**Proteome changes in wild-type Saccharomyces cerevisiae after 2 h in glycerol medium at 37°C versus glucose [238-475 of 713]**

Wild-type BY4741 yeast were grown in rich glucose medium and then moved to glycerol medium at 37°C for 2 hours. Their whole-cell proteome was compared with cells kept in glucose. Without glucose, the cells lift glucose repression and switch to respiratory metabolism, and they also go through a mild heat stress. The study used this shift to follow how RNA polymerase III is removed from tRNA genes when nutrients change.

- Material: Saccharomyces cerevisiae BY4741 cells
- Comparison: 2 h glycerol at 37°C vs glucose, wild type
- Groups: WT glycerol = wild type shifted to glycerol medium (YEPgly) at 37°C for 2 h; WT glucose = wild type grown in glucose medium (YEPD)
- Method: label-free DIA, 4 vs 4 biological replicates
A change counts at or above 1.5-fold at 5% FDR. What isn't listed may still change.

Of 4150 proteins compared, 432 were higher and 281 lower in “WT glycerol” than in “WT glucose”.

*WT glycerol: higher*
Symbol,Name,Fold
STF1,"F(1)-ATPase inhibitor STF1, mitochondrial",3.5x
STP4,Zinc finger protein STP4,3.5x
ARO9,Aromatic amino acid aminotransferase 2,3.5x
HSP104,Heat shock protein 104,3.5x
GDH2,NAD-specific glutamate dehydrogenase,3.5x
CIT2,"Citrate synthase, peroxisomal",3.4x
NTH1,Cytosolic neutral trehalase,3.4x
VHS1,Serine/threonine-protein kinase VHS1,3.4x
PIC2,Mitochondrial phosphate carrier protein 2,3.4x
URA10,Orotate phosphoribosyltransferase 2,3.4x
BTN2,Protein BTN2,3.3x
TIS11,mRNA decay factor CTH2,3.3x
YER079W,Uncharacterized protein YER079W,3.3x
HSP78,"Heat shock protein 78, mitochondrial",3.2x
MAL32/MAL12,Alpha-glucosidase MAL32,3.2x
SDH4,"Succinate dehydrogenase [ubiquinone] cytochrome b small subunit, mitochondrial",3.2x
NCE102,Non-classical export protein 2,3.2x
APJ1,J domain-containing protein APJ1,3.2x
SSA3,Heat shock protein SSA3,3.1x
YKL091C,CRAL-TRIO domain-containing protein YKL091C,3.1x
AMS1,Alpha-mannosidase,3.1x
PNC1,Nicotinamidase,3.1x
PBI2,Protease B inhibitor 2,3.1x
TPS2,Trehalose-phosphatase,3x
GLC3,"1,4-alpha-glucan-branching enzyme",3x
GPT2,Glycerol-3-phosphate O-acyltransferase 2,3x
SAF1,SCF-associated factor 1,2.9x
TPS1,"Alpha,alpha-trehalose-phosphate synthase [UDP-forming] 56 kDa subunit",2.9x
TY4B-H,Transposon Ty4-H Gag-Pol polyprotein,2.9x
CRG1,Probable S-adenosylmethionine-dependent methyltransferase CRG1,2.9x
PNS1,Protein PNS1,2.9x
FAA2,Long-chain-fatty-acid--CoA ligase 2,2.9x
YDR461C-A,Uncharacterized protein YDR461C-A,2.9x
NNR1,NAD(P)H-hydrate epimerase,2.9x
TPO4,Polyamine transporter 4,2.9x
HXT2,High-affinity glucose transporter HXT2,2.9x
GLG1,Glycogenin-1,2.9x
OM45,Mitochondrial outer membrane protein OM45,2.8x
YHR097C,Uncharacterized protein YHR097C,2.8x
SDH3,"Succinate dehydrogenase [ubiquinone] cytochrome b subunit, mitochondrial",2.8x
INH1,"F(1)-ATPase inhibitor IF(1), mitochondrial",2.8x
REE1,Regulation of enolase protein 1,2.8x
HSP42,Heat shock protein 42,2.8x
DBP1,ATP-dependent RNA helicase DBP1,2.8x
NDI1,"Rotenone-insensitive NADH-ubiquinone oxidoreductase, mitochondrial",2.8x
GPM2,Phosphoglycerate mutase 2,2.8x
CIT1,"Citrate synthase, mitochondrial",2.7x
CCE1,"Cruciform cutting endonuclease 1, mitochondrial",2.7x
CAT2,"Carnitine O-acetyltransferase, mitochondrial",2.7x
IMA1,"Oligo-1,6-glucosidase IMA1",2.7x
POM33,Pore membrane protein of 33 kDa,2.6x
YGR201C,Putative elongation factor 1 gamma homolog,2.6x
PFK26,6-phosphofructo-2-kinase 1,2.6x
TKL2,Transketolase 2,2.6x
UMP1,Proteasome maturation factor UMP1,2.6x
GID7,GID complex subunit 7,2.6x
TDA1,Serine/threonine-protein kinase TDA1,2.6x
RNY1,Ribonuclease T2-like,2.5x
YMR090W,UPF0659 protein YMR090W,2.5x
SDH1,"Succinate dehydrogenase [ubiquinone] flavoprotein subunit, mitochondrial",2.5x
FAA1,Long-chain-fatty-acid--CoA ligase 1,2.5x
HBN1,Putative nitroreductase HBN1,2.5x
YLR345W,"Putative 6-phosphofructo-2-kinase/fructose-2,6-bisphosphatase YLR345W",2.5x
OM14,Mitochondrial outer membrane protein OM14,2.5x
YPL229W,Uncharacterized protein YPL229W,2.4x
EMI2,Putative glucokinase-2,2.4x
YBR241C,Probable metabolite transport protein YBR241C,2.4x
YJL045W/SDH1,"Succinate dehydrogenase [ubiquinone] flavoprotein subunit 2, mitochondrial",2.4x
CPP1,Lipid-anchored plasma membrane protein CPP1,2.4x
CHO1,CDP-diacylglycerol--serine O-phosphatidyltransferase,2.3x
HMX1,Heme-binding protein HMX1,2.3x
YSP3,Subtilisin-like protease 3,2.3x
GAD1,Glutamate decarboxylase,2.3x
GSY1,Glycogen [starch] synthase isoform 1,2.3x
FYV10,GID complex subunit 9,2.3x
ISM1,"Isoleucine--tRNA ligase, mitochondrial",2.3x
YMR114C,Abasic site processing protein YMR114C,2.3x
YGR250C,Uncharacterized RNA-binding protein YGR250C,2.3x
ORM2,Protein ORM2,2.2x
NNR2,ATP-dependent (S)-NAD(P)H-hydrate dehydratase,2.2x
YKL100C,Probable intramembrane protease YKL100C,2.2x
DOG2,2-deoxyglucose-6-phosphate phosphatase 2,2.2x
DCS1,m7GpppX diphosphatase,2.2x
GYP7,GTPase-activating protein GYP7,2.2x
YDL183C,Uncharacterized protein YDL183C,2.2x
GIS1,Transcriptional activator/repressor GIS1,2.2x
SDH8,"Succinate dehydrogenase assembly factor 4, mitochondrial",2.2x
TGL4,Triacylglycerol lipase 4,2.2x
PRX1,"Peroxiredoxin PRX1, mitochondrial",2.2x
CBP4,Assembly factor CBP4,2.2x
QCR9,"Cytochrome b-c1 complex subunit 9, mitochondrial",2.2x
TDA10,Probable ATP-dependent kinase TDA10,2.2x
UGA2,Succinate-semialdehyde dehydrogenase [NADP(+)],2.1x
ESBP6,Uncharacterized transporter ESBP6,2.1x
PEX27,Peroxisomal membrane protein PEX27,2.1x
QCR8,"Cytochrome b-c1 complex subunit 8, mitochondrial",2.1x
PRB1,Cerevisin,2.1x
YPR098C,Uncharacterized mitochondrial outer membrane protein YPR098C,2.1x
HSP31,Glutathione-independent glyoxalase HSP31,2.1x
QCR6,"Cytochrome b-c1 complex subunit 6, mitochondrial",2.1x
RIP1,"Cytochrome b-c1 complex subunit Rieske, mitochondrial",2.1x
SSE2,Heat shock protein homolog SSE2,2.1x
LST4,Protein LST4,2.1x
RKM5,Ribosomal lysine N-methyltransferase 5,2.1x
NCA2,Nuclear control of ATPase protein 2,2.1x
YCR061W,Uncharacterized membrane protein YCR061W,2.1x
GRX2,Glutaredoxin-2,2.1x
YET1,Endoplasmic reticulum transmembrane protein 1,2.1x
YAK1,Dual specificity protein kinase YAK1,2.1x
PER33,Pore and endoplasmic reticulum protein of 33 kDa,2x
COX15,Heme A synthase COX15,2x
GPA2,Guanine nucleotide-binding protein alpha-2 subunit,2x
YGP1,Protein YGP1,2x
UGA1,4-aminobutyrate aminotransferase,2x
SNZ1,Pyridoxal 5'-phosphate synthase subunit SNZ1,2x
NYV1,Vacuolar v-SNARE NYV1,2x
RMD5,E3 ubiquitin-protein ligase RMD5,2x
GCV1,"Aminomethyltransferase, mitochondrial",2x
QCR10,"Cytochrome b-c1 complex subunit 10, mitochondrial",2x

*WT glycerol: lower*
Symbol,Description,Fold
RNH70,RNA exonuclease 1,2.1x
RME1,Zinc finger protein RME1,2.1x
STE5,Protein STE5,2.1x
AXL2,Axial budding pattern protein 2,2.1x
RLP7,Ribosome biogenesis protein RLP7,2.1x
GIS3,Protein GIS3,2.1x
HAP1,Heme-responsive zinc finger transcription factor HAP1,2.1x
ALK1,Serine/threonine-protein kinase Haspin homolog ALK1,2.1x
TRE1,Uncharacterized protein TRE1,2.1x
MET30,F-box protein MET30,2.1x
RTC4,Restriction of telomere capping protein 4,2x
YBR242W,5'-deoxynucleotidase YBR242W,2x
DOC1,Anaphase-promoting complex subunit DOC1,2x
EMI1,Early meiotic induction protein 1,2x
YJL070C,Inactive deaminase YJL070C,2x
ERG3,Delta(7)-sterol 5(6)-desaturase ERG3,2x
SRS2,ATP-dependent DNA helicase SRS2,2x
YNL058C,Vacuolar membrane protein YNL058C,2x
GLY1,Low specificity L-threonine aldolase,2x
MCM22,Inner kinetochore subunit MCM22,2x
PNO1,Pre-rRNA-processing protein PNO1,2x
MSN2,Zinc finger protein MSN2,2x
MIF2,Inner kinetochore subunit MIF2,2x
RAD33,DNA repair protein RAD33,2x
SPP41,Protein SPP41,2x
RNH203,Ribonuclease H2 subunit C,2x
ERT1,Transcription activator of gluconeogenesis ERT1,2x
SCW10,Probable family 17 glucosidase SCW10,2x
PRI2,DNA primase large subunit,1.9x
CUE2,Endonuclease CUE2,1.9x
ERG5,C-22 sterol desaturase ERG5,1.9x
BIO2,"Biotin synthase, mitochondrial",1.9x
TSC10,3-ketodihydrosphingosine reductase TSC10,1.9x
MCD1,Sister chromatid cohesion protein 1,1.9x
YPL077C,Uncharacterized protein YPL077C,1.9x
RNR1,Ribonucleoside-diphosphate reductase large chain 1,1.9x
PIF1,ATP-dependent DNA helicase PIF1,1.9x
BUD20,Bud site selection protein 20,1.9x
PDR12,ATP-dependent permease PDR12,1.9x
YLR407W,Uncharacterized protein YLR407W,1.9x
MRX8,MIOREX complex component 8,1.9x
HST2,NAD-dependent protein deacetylase HST2,1.9x
PBP2,PAB1-binding protein 2,1.8x
CSE4,Histone H3-like centromeric protein CSE4,1.8x
HXT3,Low-affinity glucose transporter HXT3,1.8x
SPE1,Ornithine decarboxylase,1.8x
BAP2,Leu/Val/Ile amino-acid permease,1.8x
MET8,Siroheme biosynthesis protein MET8,1.8x
FKH1,Fork head protein homolog 1,1.8x
PTP3,Tyrosine-protein phosphatase 3,1.8x
STB1,Protein STB1,1.8x
CSM3,Chromosome segregation in meiosis protein 3,1.8x
KRE6,Beta-glucan synthesis-associated protein KRE6,1.8x
CTI6,Histone deacetylase complex subunit CTI6,1.8x
RBS1,RNA-binding suppressor of PAS kinase protein 1,1.8x
PHO4,Phosphate system positive regulatory protein PHO4,1.8x
UBC6,Ubiquitin-conjugating enzyme E2 6,1.8x
MET4,Transcriptional activator of sulfur metabolism MET4,1.8x
YOL036W,Uncharacterized protein YOL036W,1.8x
NRM1,Transcription factor NRM1,1.8x
SEN34,tRNA-splicing endonuclease subunit SEN34,1.8x
FLO8,Transcriptional activator FLO8,1.8x
CLB3,G2/mitotic-specific cyclin-3,1.8x
YBR071W,Uncharacterized protein YBR071W,1.8x
YKR078W,Uncharacterized protein YKR078W,1.8x
NOP16,Nucleolar protein 16,1.8x
HEM1,"5-aminolevulinate synthase, mitochondrial",1.7x
KIP2,Kinesin-like protein KIP2,1.7x
BUD4,Bud site selection protein 4,1.7x
PDS1,Securin,1.7x
SLX5,E3 ubiquitin-protein ligase complex SLX5-SLX8 subunit SLX5,1.7x
CNL1,Biogenesis of lysosome-related organelles complex 1 subunit CNL1,1.7x
PEF1,Peflin,1.7x
RAD59,DNA repair protein RAD59,1.7x
SPT15,TATA-box-binding protein,1.7x
RNH202,Ribonuclease H2 subunit B,1.7x
TMA16,Translation machinery-associated protein 16,1.7x
DSN1,Kinetochore-associated protein DSN1,1.7x
NSL1,Kinetochore-associated protein NSL1,1.7x
NNF1,Kinetochore-associated protein NNF1,1.7x
RCF2,"Respiratory supercomplex factor 2, mitochondrial",1.7x
AIR1,Protein AIR1,1.7x
BFA1,Mitotic check point protein BFA1,1.7x
PPH3,Serine/threonine-protein phosphatase 4 catalytic subunit,1.7x
ROX3,Mediator of RNA polymerase II transcription subunit 19,1.7x
RPF1,Ribosome production factor 1,1.7x
ASH1,Transcriptional regulatory protein ASH1,1.7x
ULS1,ATP-dependent helicase ULS1,1.7x
TAD3,tRNA-specific adenosine deaminase subunit TAD3,1.7x
KTR6,Mannosyltransferase KTR6,1.7x
LCD1,DNA damage checkpoint protein LCD1,1.7x
MCM10,Minichromosome maintenance protein 10,1.7x
MTC2,Maintenance of telomere capping protein 2,1.7x
INO2,Protein INO2,1.7x
MMS21,E3 SUMO-protein ligase MMS21,1.6x
FKS1/GSC2,"1,3-beta-glucan synthase component FKS1",1.6x
MAG1,DNA-3-methyladenine glycosylase,1.6x
RLF2,Chromatin assembly factor 1 subunit A,1.6x
RAD9,DNA repair protein RAD9,1.6x
AIM44,Altered inheritance of mitochondria protein 44,1.6x
NSA2,Ribosome biogenesis protein NSA2,1.6x
SRB7,Mediator of RNA polymerase II transcription subunit 21,1.6x
ADD37,Alpha1-proteinase inhibitor-degradation deficient protein 37,1.6x
NSI1,RNA polymerase I termination factor,1.6x
SHE1,Mitotic spindle-associated protein SHE1,1.6x
PSY4,Serine/threonine-protein phosphatase 4 regulatory subunit 2,1.6x
DUS4,tRNA-dihydrouridine(20a/20b) synthase [NAD(P)+],1.6x
SGF29,SAGA complex subunit SGF29,1.6x
TRP1,N-(5'-phosphoribosyl)anthranilate isomerase,1.6x
CHS2,Chitin synthase 2,1.6x
REX4,RNA exonuclease 4,1.6x
MLC2,Myosin light chain 2,1.6x
APC11,Anaphase-promoting complex subunit 11,1.6x
SLX9,Ribosome biogenesis protein SLX9,1.6x
MRD1,Multiple RNA-binding domain-containing protein 1,1.6x
DSE4,"Glucan endo-1,3-beta-D-glucosidase 1",1.6x
RNH201,Ribonuclease H2 subunit A,1.6x
GIC2,GTPase-interacting component 2,1.6x
YND1,Golgi apyrase,1.6x